**Zymomonas mobilis rpsP Small ribosomal subunit protein bS16**

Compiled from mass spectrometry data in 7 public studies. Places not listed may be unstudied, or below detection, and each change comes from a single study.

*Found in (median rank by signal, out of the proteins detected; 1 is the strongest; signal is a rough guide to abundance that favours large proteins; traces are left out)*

• cultured cells | #49 of 1500 (7 studies, 43 to 77)

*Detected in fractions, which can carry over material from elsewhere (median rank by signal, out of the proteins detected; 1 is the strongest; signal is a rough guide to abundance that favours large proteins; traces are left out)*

• cultured cells, culture medium | #58 of 1200 (1 study)

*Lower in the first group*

• cell pellets of Zymomonas mobilis ZM4 expressing Caulobacter crescentus glycosyl hydrolase GH3; cellobiose-adapted growth vs glucose growth: 2.1-fold (n=3)
• extracellular fraction (culture supernatant) of Zymomonas mobilis ZM4 expressing Caulobacter crescentus glycosyl hydrolase GH3; cellobiose-adapted growth vs glucose growth: 2.2-fold (n=3)